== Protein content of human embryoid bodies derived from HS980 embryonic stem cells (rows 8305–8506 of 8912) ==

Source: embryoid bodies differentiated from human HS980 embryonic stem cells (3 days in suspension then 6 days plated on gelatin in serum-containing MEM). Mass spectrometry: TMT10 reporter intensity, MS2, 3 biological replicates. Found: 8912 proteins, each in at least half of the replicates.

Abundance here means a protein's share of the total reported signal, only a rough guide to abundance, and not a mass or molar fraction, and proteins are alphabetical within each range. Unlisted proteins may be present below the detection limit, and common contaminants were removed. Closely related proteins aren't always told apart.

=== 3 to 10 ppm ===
CEP85L [Q5SZL2]; MBD2 [Q9UBB5]; RFWD3 [Q6PCD5].

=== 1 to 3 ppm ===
ABHD17C [Q6PCB6]; ADPRH [P54922]; AGGF1 [Q8N302]; ALPK2 [Q86TB3]; ANKRD46 [Q86W74]; ARHGAP27 [Q6ZUM4]; ARHGEF9 [A0A1B0GV82]; ARL10 [Q8N8L6]; ARL6IP6 [Q8N6S5]; ATP7B [P35670]; AZI2 [Q9H6S1]; B3GALT6 [Q96L58]; BCAS4 [Q8TDM0]; BMPR2 [Q13873]; BTBD1 [Q9H0C5].
C16orf87 [Q6PH81]; CASD1 [Q96PB1]; CBARP [Q8N350]; CCDC125 [Q86Z20]; CDK14 [O94921]; CDKN2A [P42771]; CENPT [Q96BT3]; CEP20 [Q96NB1]; CHMP4C [Q96CF2]; CHST12 [Q9NRB3]; CIBAR1 [A1XBS5]; CLK1 [P49759]; CLN6 [Q9NWW5]; CNOT6 [Q9ULM6]; CNRIP1 [Q96F85].
COL4A6 [Q14031]; CRAMP1 [Q96RY5]; CRIPTO/CRIPTO3 [P13385]; CRISPLD1 [Q9H336]; CSGALNACT2 [Q8N6G5]; CTSK [P43235]; CUEDC1 [Q9NWM3]; DCUN1D4 [Q92564]; DGKD [Q16760]; DNAJC24 [Q6P3W2]; DNALI1 [O14645]; DOLK [Q9UPQ8]; DPH3 [Q96FX2]; DPY19L3 [Q6ZPD9]; DYNC2I2 [Q96EX3].
E2F3 [O00716]; EBAG9 [O00559]; EEIG2 [Q5T8I3]; EFR3B [Q9Y2G0]; EFS [O43281]; EIF4E3 [Q8N5X7]; FAM221A [A4D161]; FAM98C [Q17RN3]; FAT3 [Q8TDW7]; FBLN5 [Q9UBX5]; FBXL7 [Q9UJT9]; FBXW9 [Q5XUX1]; FEM1A [Q9BSK4]; FEM1C [Q96JP0]; FEZ1 [Q99689].
FGFBP3 [Q8TAT2]; GALNT12 [Q8IXK2]; GALNT16 [Q8N428]; GATA6 [Q92908]; GBA2 [Q9HCG7]; GCNT1 [Q02742]; GINM1 [Q9NU53]; GLB1L [Q6UWU2]; GLRX [P35754]; GNAI1 [P63096]; GPANK1 [O95872]; GPAT3 [Q53EU6]; GPC2 [Q8N158]; GSTM4 [Q03013]; GYPC [P04921].
HERPUD2 [Q9BSE4]; HS6ST1 [O60243]; HVCN1 [Q96D96]; ID3 [Q02535]; IDS [P22304]; INPP1 [P49441]; KDM5A [P29375]; KLHDC2 [Q9Y2U9]; KLHL21 [Q9UJP4]; LCOR [Q96JN0]; LETMD1 [Q6P1Q0]; LGR4 [Q9BXB1]; LMBRD2 [Q68DH5]; LTO1 [Q8WV07]; LYSMD2 [Q8IV50].
MALSU1 [Q96EH3]; MAN1C1 [Q9NR34]; MAN2A2 [P49641]; MB [P02144]; MCRIP2 [Q9BUT9]; MCTS2 [A0A3B3IRV3]; MED12L [Q86YW9]; MLH3 [Q9UHC1]; MLXIP [Q9HAP2]; MRGPRX1 [Q96LB2]; MSANTD4 [Q8NCY6]; MSL2 [Q9HCI7]; MT1F [P04733]; MT1H [P80294]; MTRF1 [O75570].
MYBL2 [P10244]; MZT1 [Q08AG7]; NCKAP5L [Q9HCH0]; NEFL [P07196]; NFIX [Q14938]; NGFR [P08138]; NKAPD1 [Q6ZUT1]; NME6 [O75414]; NOVA1 [P51513]; NRCAM [Q92823]; NRG1 [Q02297]; OGFRL1 [Q5TC84]; ORMDL3 [Q8N138]; OTUB2 [Q96DC9]; PABPC5 [Q96DU9].
PACRGL [Q8N7B6]; PAMR1 [Q6UXH9]; PAQR7 [Q86WK9]; PARP10 [Q53GL7]; PCLAF [Q15004]; PDK2 [Q15119]; PDSS1 [Q5T2R2]; PHAF1 [Q9BSU1]; PPIP5K1 [Q6PFW1]; PRDM15 [P57071]; PRDM5 [Q9NQX1]; PRR14 [Q9BWN1]; PUSL1 [Q8N0Z8]; RARG [P13631]; RCSD1 [Q6JBY9].
RFFL [Q8WZ73]; RFX2 [P48378]; RIT1 [Q92963]; RNF167 [Q9H6Y7]; RNFT1 [Q5M7Z0]; RPGR [Q92834]; RPS6KA2 [Q15349]; RTN4 [F8W914]; RTN4R [Q9BZR6]; SCAPER [Q9BY12]; SDHAF4 [Q5VUM1]; SELENOK [Q9Y6D0]; SELENOM [Q8WWX9]; SFR1 [Q86XK3]; SH2D5 [Q6ZV89].
SHFL [Q9NUL5]; SLC25A25 [Q6KCM7]; SLC35C2 [Q9NQQ7]; SLC39A1 [Q9NY26]; SLC43A3 [Q8NBI5]; SLC5A3 [P53794]; SMAD1 [Q15797]; SNX11 [Q9Y5W9]; SNX21 [Q969T3]; SNX25 [Q9H3E2]; SPATA13 [Q96N96]; SPATA18 [Q8TC71]; SPATA33 [Q96N06]; SPIN3 [Q5JUX0]; SRPX [P78539].
STING1 [Q86WV6]; STK17A [Q9UEE5]; STK17B [O94768]; SUGCT [Q9HAC7]; SUSD5 [O60279]; TAF1A [Q15573]; TAPT1 [Q6NXT6]; TCTN2 [Q96GX1]; TFDP2 [Q14188]; TFEB [P19484]; TGFB1 [P01137]; TMEM135 [Q86UB9]; TMEM164 [Q5U3C3]; TNFRSF8 [P28908]; TRHDE [Q9UKU6].
TRIM62 [Q9BVG3]; TRPM4 [Q8TD43]; TSC22D3 [Q99576]; TUB [P50607]; TVP23B/TVP23C [Q9NYZ1]; TYMP [P19971]; UBA7 [P41226]; UNC93B1 [Q9H1C4]; WRAP73 [Q9P2S5]; ZBTB1 [Q9Y2K1]; ZBTB17 [Q13105]; ZBTB8A [Q96BR9]; ZCCHC2 [Q9C0B9]; ZHX1-C8orf76/C8orf76 [Q96EF9]; ZNF174 [Q15697].
ZNF335 [Q9H4Z2]; ZNF518B [Q9C0D4]; ZNF7 [P17097]; ZNF8 [P17098].